# rpsI (Small ribosomal subunit protein uS9) in Flavobacterium johnsoniae

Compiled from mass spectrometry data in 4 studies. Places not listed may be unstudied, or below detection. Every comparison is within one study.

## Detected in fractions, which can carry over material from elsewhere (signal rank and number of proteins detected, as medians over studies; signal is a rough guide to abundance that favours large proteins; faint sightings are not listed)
  cultured cells, 70S ribosomes  no. 13 of 81 (1 study)
  cultured cells, outer membrane  no. 82 of 1800 (1 study)
  cultured cells, membranes  no. 150 of 1700 (2 studies, 18 to 280)
  cultured cells, culture medium  no. 360 of 1200 (1 study)